Xenopus tropicalis rpl5 (60S ribosomal protein L5) [A0A803KLT9]

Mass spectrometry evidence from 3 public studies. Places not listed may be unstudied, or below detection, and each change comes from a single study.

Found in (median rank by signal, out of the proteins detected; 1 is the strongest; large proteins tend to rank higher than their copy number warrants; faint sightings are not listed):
- embryo: no. 120 of 1900 (1 study)
- toe tip with claw: no. 320 of 2100 (1 study)
- toe tip: no. 380 of 2300 (1 study)
- back skin: no. 360 of 2100 (1 study)

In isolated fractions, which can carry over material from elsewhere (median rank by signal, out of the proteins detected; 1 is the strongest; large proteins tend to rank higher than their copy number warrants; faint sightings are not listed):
- skin, stratum corneum: no. 350 of 1200 (1 study)